Neurospora crassa NCU05345 (Zearalenone lactonase)

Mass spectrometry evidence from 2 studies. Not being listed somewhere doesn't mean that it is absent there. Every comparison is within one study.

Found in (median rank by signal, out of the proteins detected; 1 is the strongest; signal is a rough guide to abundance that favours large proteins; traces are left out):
• conidia  #1300 of 3600 (1 study)
• cultured cells  #1800 of 3600 (1 study)
• mycelium  #2000 of 3600 (1 study)